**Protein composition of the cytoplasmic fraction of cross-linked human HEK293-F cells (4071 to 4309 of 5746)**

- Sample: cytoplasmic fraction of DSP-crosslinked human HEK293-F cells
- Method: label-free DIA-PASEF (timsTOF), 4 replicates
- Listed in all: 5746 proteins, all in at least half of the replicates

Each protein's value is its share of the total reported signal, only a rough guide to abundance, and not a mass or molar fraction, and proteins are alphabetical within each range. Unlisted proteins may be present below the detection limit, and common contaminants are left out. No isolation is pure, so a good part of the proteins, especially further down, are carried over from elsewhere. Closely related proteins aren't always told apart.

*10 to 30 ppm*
Gene,Protein,Known location
ACTMAP,Actin maturation protease,cytoplasm
ADAT3,Probable inactive tRNA-specific adenosine deaminase-like protein 3,
AGTPBP1,Cytosolic carboxypeptidase 1,cytoplasm and cytosol
ANKLE2,Ankyrin repeat and LEM domain-containing protein 2,endoplasmic reticulum
ARFGEF2,Brefeldin A-inhibited guanine nucleotide-exchange protein 2,cytoplasm and membrane
ARMH3,Armadillo-like helical domain-containing protein 3,Golgi and cytoplasm
ATAD1,Outer mitochondrial transmembrane helix translocase,mitochondrion and peroxisome
ATG4A,Cysteine protease ATG4A,cytoplasm
ATP5PD,"ATP synthase peripheral stalk subunit d, mitochondrial",mitochondrion
ATP6V0A2,V-type proton ATPase 116 kDa subunit a 2,cell membrane and endosome membrane
ATP9A,Probable phospholipid-transporting ATPase IIA,early endosome membrane and recycling endosome membrane
BAIAP2,BAR/IMD domain-containing adapter protein 2,cytoplasm and membrane
BAZ1A,Bromodomain adjacent to zinc finger domain protein 1A,nucleus
BBS2,Bardet-Biedl syndrome 2 protein homolog,
BCLAF1,Bcl-2-associated transcription factor 1,cytoplasm and nucleus
BIN3,Bridging integrator 3,cytoplasm and cytoskeleton
BPTF,Bromodomain PHD finger transcription factor,
BRD8,Bromodomain-containing protein 8,nucleus
BSDC1,BSD domain-containing protein 1,
BUB1B,Mitotic checkpoint serine/threonine-protein kinase BUB1 beta,cytoplasm and nucleus
CACNA2D1,Voltage-dependent calcium channel subunit alpha-2/delta-1,membrane and cell membrane
CADPS2,Calcium-dependent secretion activator 2,cytoplasmic vesicle membrane and synapse
CASK,Peripheral plasma membrane protein CASK,nucleus and cytoplasm
CD320,CD320 antigen,cell membrane
CDC42EP4,Cdc42 effector protein 4,endomembrane system and cytoplasm
CENPM,Centromere protein M,nucleus and cytoplasm
CEP85,Centrosomal protein of 85 kDa,cytoplasm and cytoskeleton
CHTF18,Chromosome transmission fidelity protein 18 homolog,nucleus
CHUK,Inhibitor of nuclear factor kappa-B kinase subunit alpha,cytoplasm and nucleus
CIAO2A,Cytosolic iron-sulfur assembly component 2A,cytoplasm
CLCN7,H(+)/Cl(-) exchange transporter 7,lysosome
CLN6,Ceroid-lipofuscinosis neuronal protein 6,endoplasmic reticulum
CPEB4,Cytoplasmic polyadenylation element-binding protein 4,cytoplasm and cell projection
CPNE2,Copine-2,cytoplasm and nucleus
CRTC2,CREB-regulated transcription coactivator 2,cytoplasm and nucleus
CUX1,Homeobox protein cut-like,
CYSTM1,Cysteine-rich and transmembrane domain-containing protein 1,membrane
CYTH2,Cytohesin-2,cell membrane and cytoplasm
DCAF11,DDB1- and CUL4-associated factor 11,
DCP1A,mRNA-decapping enzyme 1A,cytoplasm and p-body
DDA1,DET1- and DDB1-associated protein 1,
DDX52,Probable ATP-dependent RNA helicase DDX52,nucleus and nucleolus
DENND1A,DENN domain-containing protein 1A,cytoplasmic vesicle and clathrin-coated vesicle membrane
DNAJC19,Mitochondrial import inner membrane translocase subunit TIM14,mitochondrion
DNAJC3,DnaJ homolog subfamily C member 3,endoplasmic reticulum
DOCK1,Dedicator of cytokinesis 1,
DYNC2I2,Cytoplasmic dynein 2 intermediate chain 2,cytoplasm and cytoskeleton
DYNC2LI1,Cytoplasmic dynein 2 light intermediate chain 1,Golgi and cytoplasm
EDEM3,ER degradation-enhancing alpha-mannosidase-like protein 3,endoplasmic reticulum
EED,Polycomb protein EED,
EIF1AD,Probable RNA-binding protein EIF1AD,nucleus
ENDOG,"Endonuclease G, mitochondrial",mitochondrion
ENOSF1,Mitochondrial enolase superfamily member 1,mitochondrion
ERI1,3'-5' exoribonuclease 1,cytoplasm and nucleus
ERO1B,ERO1-like protein beta,endoplasmic reticulum
FAM169A,Soluble lamin-associated protein of 75 kDa,nucleus
FCSK,L-fucose kinase,
FECH,"Ferrochelatase, mitochondrial",mitochondrion
FIP1L1,Pre-mRNA 3'-end-processing factor FIP1,nucleus
FKBPL,FK506-binding protein-like,
FNBP4,Formin-binding protein 4,
FOXRED1,FAD-dependent oxidoreductase domain-containing protein 1,mitochondrion
FTSJ3,pre-rRNA 2'-O-ribose RNA methyltransferase FTSJ3,nucleus and nucleolus
GCC2,GRIP and coiled-coil domain-containing protein 2,cytoplasm and Golgi
GHDC,GH3 domain-containing protein,endoplasmic reticulum and nucleus
GNL2,Nucleolar GTP-binding protein 2,nucleus and nucleolus
GOLGA2,Golgin subfamily A member 2,Golgi and endoplasmic reticulum
GPATCH4,G patch domain-containing protein 4,
GPRASP2,G-protein coupled receptor-associated sorting protein 2,
GPT2,Alanine aminotransferase 2,
GRPEL2,"GrpE protein homolog 2, mitochondrial",mitochondrion
GTPBP2,GTP-binding protein 2,
H6PD,GDH/6PGL endoplasmic bifunctional protein,endoplasmic reticulum
HCCS,Holocytochrome c-type synthase,mitochondrion and membrane
HEATR5A,HEAT repeat-containing protein 5A,
HIGD2A,"HIG1 domain family member 2A, mitochondrial",mitochondrion
HIP1R,Huntingtin-interacting protein 1-related protein,cytoplasm and perinuclear region
HS2ST1,Heparan sulfate 2-O-sulfotransferase 1,Golgi
ICMT,Protein-S-isoprenylcysteine O-methyltransferase,endoplasmic reticulum
INPP5B,"Type II inositol 1,4,5-trisphosphate 5-phosphatase",cytoplasm and cytosol
IPO13,Importin-13,cytoplasm and nucleus
IQCB1,IQ calmodulin-binding motif-containing protein 1,cytoplasm and cytoskeleton
IQSEC1,IQ motif and SEC7 domain-containing protein 1,cytoplasm and nucleus
ITGA6,Integrin alpha-6,cell membrane
JMJD4,2-oxoglutarate and iron-dependent oxygenase JMJD4,cytoplasm
LEO1,RNA polymerase-associated protein LEO1,nucleus
LIMCH1,LIM and calponin homology domains-containing protein 1,cytoplasm and cytoskeleton
LLPH,Protein LLP homolog,nucleus and nucleolus
LONP2,"Lon protease homolog 2, peroxisomal",peroxisome
LRCH2,Leucine-rich repeat and calponin homology domain-containing protein 2,
LRRC1,Leucine-rich repeat-containing protein 1,cytoplasm and membrane
LUZP1,Leucine zipper protein 1,cytoplasm and cytoskeleton
MAP2,Microtubule-associated protein 2,cytoplasm and cytoskeleton
MAP2K6,Dual specificity mitogen-activated protein kinase kinase 6,nucleus and cytoplasm
MAPKAPK3,MAP kinase-activated protein kinase 3,nucleus and cytoplasm
MB21D2,Nucleotidyltransferase MB21D2,
MCCC1,"Methylcrotonoyl-CoA carboxylase subunit alpha, mitochondrial",mitochondrion
MECR,"Enoyl-[acyl-carrier-protein] reductase, mitochondrial",mitochondrion and cytoplasm
METTL5,rRNA N(6)-adenosine-methyltransferase METTL5,nucleus and presynapse
MGST1,Microsomal glutathione S-transferase 1,endoplasmic reticulum and mitochondrion
MICAL1,[F-actin]-monooxygenase MICAL1,cytoplasm and cytoskeleton
MKLN1,Muskelin,cytoplasm and cytosol
MNAT1,CDK-activating kinase assembly factor MAT1,nucleus
MOXD1,DBH-like monooxygenase protein 1,endoplasmic reticulum
MRPL24,Large ribosomal subunit protein uL24m,mitochondrion
MRPL51,Large ribosomal subunit protein mL51,mitochondrion
MRPL55,Large ribosomal subunit protein mL55,mitochondrion
MRPS11,Small ribosomal subunit protein uS11m,mitochondrion
MYL6B,Myosin light chain 6B,
MYO18A,Unconventional myosin-XVIIIa,Golgi and cytoplasm
MYO5B,Unconventional myosin-Vb,cytoplasm
MZT2B,Mitotic-spindle organizing protein 2B,cytoplasm and cytoskeleton
NDC80,Kinetochore protein NDC80 homolog,nucleus and chromosome
NEFL,Neurofilament light polypeptide,cell projection and axon
NEK1,Serine/threonine-protein kinase Nek1,nucleus and cytoplasm
NMT2,Glycylpeptide N-tetradecanoyltransferase 2,cytoplasm and membrane
NOA1,Nitric oxide-associated protein 1,mitochondrion
NOC4L,Nucleolar complex protein 4 homolog,nucleus and nucleolus
NOL7,U3 small nucleolar RNA-associated protein NOL7,nucleus and nucleolus
NSMCE1,Non-structural maintenance of chromosomes element 1 homolog,nucleus and chromosome
NUDT16L1,Tudor-interacting repair regulator protein,nucleus
NUF2,Kinetochore protein Nuf2,nucleus and chromosome
NUMA1,Nuclear mitotic apparatus protein 1,nucleus and nucleoplasm
NUP35,Nucleoporin NUP35,nucleus and nuclear pore complex
NUP98,Nuclear pore complex protein Nup98-Nup96,nucleus and nuclear pore complex
NVL,Nuclear valosin-containing protein-like,nucleus and nucleoplasm
ODR4,Protein odr-4 homolog,membrane
OPA1,"Dynamin-like GTPase OPA1, mitochondrial",
OSBPL2,Oxysterol-binding protein-related protein 2,cytoplasm and cytosol
OSBPL6,Oxysterol-binding protein-related protein 6,cytoplasm and cytosol
OXSM,"3-oxoacyl-[acyl-carrier-protein] synthase, mitochondrial",mitochondrion
PASK,PAS domain-containing serine/threonine-protein kinase,cytoplasm and nucleus
PDCD2,Programmed cell death protein 2,nucleus
PDIA5,Protein disulfide-isomerase A5,endoplasmic reticulum
PDLIM2,PDZ and LIM domain protein 2,cytoplasm and nucleus
PDPK1,3-phosphoinositide-dependent protein kinase 1,cytoplasm and nucleus
PDZD8,PDZ domain-containing protein 8,endoplasmic reticulum
PEX7,Peroxisomal targeting signal 2 receptor,cytoplasm and cytosol
PFDN1,Prefoldin subunit 1,
PHACTR2,Phosphatase and actin regulator 2,membrane
PHYH,"Phytanoyl-CoA dioxygenase, peroxisomal",peroxisome
PICK1,PRKCA-binding protein,cytoplasm and perinuclear region
PIP5K1A,Phosphatidylinositol 4-phosphate 5-kinase type-1 alpha,cell membrane and cytoplasm
PLEKHF1,Pleckstrin homology domain-containing family F member 1,nucleus and cytoplasm
PLEKHM2,Pleckstrin homology domain-containing family M member 2,cytoplasm and lysosome
POLR1E,DNA-directed RNA polymerase I subunit RPA49,nucleus and nucleolus
PPM1H,Protein phosphatase 1H,nucleus and cytoplasm
PPP1R21,Protein phosphatase 1 regulatory subunit 21,early endosome
PPP4R3B,Serine/threonine-protein phosphatase 4 regulatory subunit 3B,cytoplasm and cytoskeleton
PPWD1,Peptidylprolyl isomerase domain and WD repeat-containing protein 1,nucleus
PRKD3,Serine/threonine-protein kinase D3,cytoplasm and membrane
PRMT6,Protein arginine N-methyltransferase 6,nucleus
PSEN1,Presenilin-1,endoplasmic reticulum and Golgi
PTP4A1,Protein tyrosine phosphatase type IVA 1,cell membrane and early endosome
PTPRA,Receptor-type tyrosine-protein phosphatase alpha,cell membrane and cell junction
PXDN,Peroxidasin homolog,secreted and extracellular space
RAB22A,Ras-related protein Rab-22A,endosome membrane and cell membrane
RAB24,Ras-related protein Rab-24,cytoplasm and cytosol
RAB2B,Ras-related protein Rab-2B,cell membrane and endoplasmic reticulum
RAB39A,Ras-related protein Rab-39A,cell membrane and cytoplasmic vesicle
RAD17,Cell cycle checkpoint protein RAD17,nucleus and chromosome
RBM28,RNA-binding protein 28,nucleus and nucleolus
RDH13,Retinol dehydrogenase 13,mitochondrion
RFX5,DNA-binding protein RFX5,nucleus
RHOG,Rho-related GTP-binding protein RhoG,cell membrane
RIMKLB,Beta-citrylglutamate synthase B,cytoplasm
RLIG1,RNA ligase 1,
RMC1,Regulator of MON1-CCZ1 complex,lysosome and late endosome membrane
RMI2,RecQ-mediated genome instability protein 2,nucleus
RNF13,E3 ubiquitin-protein ligase RNF13,endoplasmic reticulum and late endosome membrane
RNF138,E3 ubiquitin-protein ligase RNF138,chromosome
RPL7L1,Ribosomal protein uL30-like,
RPS6KA5,Ribosomal protein S6 kinase alpha-5,nucleus and cytoplasm
RRP15,RRP15-like protein,
RRP1B,Ribosomal RNA processing protein 1 homolog B,nucleus and nucleolus
RWDD1,RWD domain-containing protein 1,
SACS,Sacsin,cytoplasm
SENP8,Sentrin-specific protease 8,
SETDB1,Histone-lysine N-methyltransferase SETDB1,nucleus and cytoplasm
SLC2A1,"Solute carrier family 2, facilitated glucose transporter member 1",cell membrane and melanosome
SLC33A1,Acetyl-coenzyme A transporter 1,endoplasmic reticulum
SMCR8,Guanine nucleotide exchange protein SMCR8,cytoplasm and nucleus
SMPD1,Sphingomyelin phosphodiesterase,lysosome and lipid droplet
SNRPC,U1 small nuclear ribonucleoprotein C,nucleus
SNX7,Sorting nexin-7,early endosome membrane
SOWAHC,Ankyrin repeat domain-containing protein SOWAHC,
SPAG7,Sperm-associated antigen 7,nucleus
SPARC,SPARC,secreted and extracellular space
SPC24,Kinetochore protein Spc24,nucleus and chromosome
SPECC1L,Cytospin-A,cytoplasm and cytoskeleton
SPIN1,Spindlin-1,nucleus and nucleolus
SRPK2,SRSF protein kinase 2,cytoplasm and nucleus
SRRD,SRR1-like protein,cytoplasm
SUGP1,SURP and G-patch domain-containing protein 1,nucleus
SYNJ2BP,Synaptojanin-2-binding protein,mitochondrion
TAB3,TGF-beta-activated kinase 1 and MAP3K7-binding protein 3,
TACC3,Transforming acidic coiled-coil-containing protein 3,cytoplasm and cytoskeleton
TAOK2,Serine/threonine-protein kinase TAO2,cytoplasmic vesicle membrane and cytoplasm
TAPT1,Transmembrane anterior posterior transformation protein 1 homolog,cytoplasm and cytoskeleton
TATDN3,Deoxyribonuclease TATDN3,nucleus
TBC1D2B,TBC1 domain family member 2B,early endosome
TBC1D7,TBC1 domain family member 7,lysosome and cytoplasmic vesicle
TEDC1,Tubulin epsilon and delta complex protein 1,cell projection and cilium
TIPIN,TIMELESS-interacting protein,cytoplasm and nucleus
TJAP1,Tight junction-associated protein 1,Golgi and cell junction
TM7SF2,Delta(14)-sterol reductase TM7SF2,microsome membrane and endoplasmic reticulum
TMEM126A,Transmembrane protein 126A,mitochondrion
TNRC6B,Trinucleotide repeat-containing gene 6B protein,cytoplasm and p-body
TOP3A,DNA topoisomerase 3-alpha,mitochondrion
TOR1B,Torsin-1B,endoplasmic reticulum and nucleus
TRAF2,TNF receptor-associated factor 2,cytoplasm
TRIM36,E3 ubiquitin-protein ligase TRIM36,cytoplasm and cytoplasmic vesicle
TRIT1,tRNA dimethylallyltransferase,mitochondrion and cytoplasm
TRPC4AP,Short transient receptor potential channel 4-associated protein,cytoplasm and perinuclear region
TSPAN13,Tetraspanin-13,membrane
TXN2,"Thioredoxin, mitochondrial",mitochondrion
TXNDC15,Thioredoxin domain-containing protein 15,cell projection and cilium membrane
UACA,Uveal autoantigen with coiled-coil domains and ankyrin repeats,nucleus and cytoplasm
UBL4A,Ubiquitin-like protein 4A,cytoplasm and cytosol
UBL7,Ubiquitin-like protein 7,
ULK3,Serine/threonine-protein kinase ULK3,cytoplasm
UNC13B,Protein unc-13 homolog B,cytoplasm and membrane
VIPAS39,Spermatogenesis-defective protein 39 homolog,cytoplasm and cytoplasmic vesicle
WASHC3,WASH complex subunit 3,early endosome
WDR62,WD repeat-containing protein 62,nucleus and cytoplasm
WDR91,WD repeat-containing protein 91,early endosome membrane and late endosome membrane
WIPF2,WAS/WASL-interacting protein family member 2,cytoplasm and cytoskeleton
XRCC3,DNA repair protein XRCC3,nucleus and cytoplasm
YES1,Tyrosine-protein kinase Yes,cell membrane and cytoplasm
YIF1A,Protein YIF1A,endoplasmic reticulum and Golgi
YIF1B,Protein YIF1B,endoplasmic reticulum and Golgi
YIPF6,Protein YIPF6,Golgi
ZC3H11A,Zinc finger CCCH domain-containing protein 11A,nucleus
ZC3H14,Zinc finger CCCH domain-containing protein 14,nucleus and cytoplasm
ZC3H4,Zinc finger CCCH domain-containing protein 4,chromosome
ZFR,Zinc finger RNA-binding protein,nucleus and cytoplasm
ZFYVE1,Zinc finger FYVE domain-containing protein 1,Golgi and endoplasmic reticulum
ZNF593,Zinc finger protein 593,nucleus and nucleolus
ZNF768,Zinc finger protein 768,nucleus and chromosome